## Equus caballus AP2B1, AP complex subunit beta

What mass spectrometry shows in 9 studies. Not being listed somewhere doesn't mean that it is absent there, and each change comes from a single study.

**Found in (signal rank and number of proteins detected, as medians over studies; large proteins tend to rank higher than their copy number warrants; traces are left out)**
- yolk sac fluid; no. 110 of 660 (1 study)
- myofibroblasts; no. 410 of 3200 (1 study)
- common digital extensor tendon; no. 540 of 3800 (1 study)
- superficial digital flexor tendon; no. 600 of 4600 (1 study)
- deep digital flexor tendon; no. 570 of 3900 (1 study)
- right ventricle; no. 990 of 4600 (1 study)
- dental pulp; no. 480 of 880 (1 study)
- right atrium; no. 1200 of 3900 (2 studies, 860 to 1500)
- articular cartilage; no. 1100 of 3000 (1 study)
- endometrium; no. 950 of 2000 (1 study)
- left ventricle; no. 1300 of 3600 (2 studies, 1000 to 1600)
- left atrium; no. 1500 of 3100 (3 studies, 1100 to 1700)